== Rattus norvegicus Rpl27, Large ribosomal subunit protein eL27 ==

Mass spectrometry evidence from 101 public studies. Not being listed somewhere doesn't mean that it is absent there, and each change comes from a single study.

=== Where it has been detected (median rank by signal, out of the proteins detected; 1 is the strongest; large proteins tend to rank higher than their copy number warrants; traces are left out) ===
  heart primordium: rank 63 of 7200 (1 study)
  cultured neuronal cells: rank 81 of 6300 (1 study)
  primitive heart tube: rank 93 of 7100 (1 study)
  submandibular gland: rank 79 of 4700 (1 study)
  atrial cardiomyocytes: rank 140 of 4400 (1 study)
  INS-1 832/13 cells: rank 130 of 3200 (1 study)
  INS-1 cells: rank 210 of 5000 (1 study)
  thymus: rank 200 of 3800 (1 study)
  INS-1E cells: rank 260 of 6300 (2 studies, 110 to 410)
  bone marrow mesenchymal stromal cells: rank 290 of 7300 (1 study)
  glomerulus: rank 270 of 6200 (1 study)
  RCS cells: rank 200 of 3400 (1 study)
  kidney tubules: rank 310 of 5900 (1 study)
  PC12 cells: rank 270 of 3600 (3 studies, 200 to 280)
  testis: rank 290 of 3000 (4 studies, 230 to 410)
  lung: rank 390 of 5100 (3 studies, 260 to 410)
  liver: rank 340 of 3300 (11 studies, middle half 250 to 490)
  cerebral cortex: rank 370 of 3900 (1 study)
  primary hepatocytes: rank 300 of 2200 (1 study)
  kidney: rank 420 of 4000 (6 studies, 380 to 490)
  skeletal muscle: rank 340 of 2600 (2 studies, 330 to 350)
  spleen: rank 350 of 2600 (1 study)
  ovary: rank 360 of 2400 (1 study)
  astrocytes: rank 350 of 2200 (2 studies, 240 to 460)
  cardiomyocytes: rank 510 of 3500 (4 studies, 280 to 1100)
  left ventricle: rank 640 of 5400 (1 study)
  left atrium: rank 690 of 5600 (1 study)
  right ventricle: rank 700 of 5300 (1 study)
  right atrium: rank 730 of 5700 (1 study)
  prostate: rank 610 of 3900 (1 study)
  liver microtissues: rank 300 of 880 (1 study)
  periodontal ligament: rank 240 of 600 (1 study)
  cardiac fibroblasts: rank 530 of 2800 (1 study)
  NR8383 cells: rank 610 of 3700 (2 studies, 540 to 680)
  oligodendrocyte precursor cells: rank 640 of 3400 (1 study)
  medial amygdala: rank 760 of 4500 (1 study)
  brain: rank 680 of 3000 (8 studies, middle half 570 to 820)
  heart: rank 710 of 3100 (12 studies, middle half 580 to 870)
  cardiomyocyte-neuron co-culture: rank 670 of 2500 (1 study)
  muscle: rank 530 of 1400 (1 study)
  NR8383 macrophages: rank 520 of 1300 (1 study)
  heart ventricle: rank 670 of 2100 (1 study)
  C6 cells: rank 510 of 1100 (2 studies, 490 to 530)
  trigeminal ganglion: rank 1100 of 4800 (1 study)
  frontal cortex: rank 1200 of 5800 (2 studies, 920 to 1500)
  cortical neurons: rank 960 of 3300 (2 studies, 920 to 1000)
  hippocampus: rank 1300 of 4400 (9 studies, middle half 950 to 1500)
  spermatids: rank 1300 of 4200 (1 study)
  heart left ventricle: rank 1100 of 3400 (3 studies, 600 to 2100)
  biotube graft: rank 800 of 1600 (1 study)
  spermatocytes: rank 1400 of 4300 (1 study)
  neocortex: rank 1200 of 3300 (1 study)
  neurointermediate lobe of pituitary: rank 1800 of 7400 (2 studies, 1300 to 2400)
  lateral septum: rank 1300 of 3800 (1 study)
  colon: rank 920 of 1800 (1 study)
  spinal cord: rank 1600 of 5500 (4 studies, 420 to 3000)
  Sertoli cells: rank 1500 of 4400 (1 study)
  blood: rank 850 of 1400 (1 study)
  spinal dorsal horn: rank 1100 of 1700 (1 study)
  medial prefrontal cortex: rank 1800 of 4500 (1 study)
  cerebellar white matter: rank 2000 of 4900 (1 study)
  nucleus accumbens: rank 2300 of 5900 (2 studies, 2000 to 2600)
  cerebellum molecular layer: rank 2100 of 5100 (1 study)

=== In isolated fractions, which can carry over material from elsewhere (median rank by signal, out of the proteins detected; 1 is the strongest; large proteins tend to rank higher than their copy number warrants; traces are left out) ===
  INS-1E cells, membranes: rank 39 of 9300 (1 study)
  INS-1E cells, nucleus: rank 58 of 9300 (1 study)
  liver, microsomes: rank 130 of 5400 (1 study)
  INS-1E cells, cytoplasm: rank 250 of 6800 (1 study)
  spermatids, manchette: rank 130 of 1700 (1 study)
  brain, synaptic vesicles: rank 320 of 3200 (1 study)
  right ventricle, mitochondria: rank 360 of 2500 (1 study)
  PC12 cells, culture medium: rank 560 of 1900 (1 study)
  frontal cortex, synaptosomes: rank 1800 of 6700 (1 study)

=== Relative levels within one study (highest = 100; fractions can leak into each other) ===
  liver 100, testis 52, skeletal muscle 51, kidney 42, down to heart 19
  liver 100, testis 77, kidney 58, brain 42
  fractions of INS-1E cells: nucleus 100, membranes 65, whole 32, cytoplasm 23

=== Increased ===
  doxorubicin vs saline [hearts of young Sprague-Dawley rats, males and females pooled]: 1.7x (n=6)

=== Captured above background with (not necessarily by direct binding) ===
  PDE3A1-mCherry pull-down vs mCherry alone [RFP-Trap pull-downs from neonatal rat ventricular myocytes]: 2.3x (n=3)

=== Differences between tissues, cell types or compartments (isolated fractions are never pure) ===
  synaptic vesicle fraction vs synaptosome fraction [Rattus norvegicus brain]: 2.3x higher (n=3)
  brain vs liver [Rattus norvegicus]: 2.3x lower (n=3)
  defect callus with scaffold vs contralateral bone, diabetic rats, 21 days [femoral bone tissue of rats]: 1.7x higher (n=4)
  cytoplasm vs total lysate [Rattus norvegicus INS-1E cells]: 1.8x lower (n=3)
  membrane fraction vs total lysate [Rattus norvegicus INS-1E cells]: 1.7x higher (n=3)
  nucleus vs total lysate [Rattus norvegicus INS-1E cells]: 2.9x higher (n=3)
  kidney vs liver [Rattus norvegicus]: 1.8x lower (n=3)
  liver vs brain [Rattus norvegicus]: 3.2x higher (n=8, technical repeats)
  lung vs kidney [Rattus norvegicus]: 1.5x lower (n=4)
  skeletal muscle vs liver, both fresh frozen [Rattus norvegicus]: 3.1x lower (n=4)
  skeletal muscle vs heart [Rattus norvegicus]: 3.2x higher (n=8, technical repeats)
  testis vs liver, both fresh frozen [Rattus norvegicus]: 1.9x lower (n=4)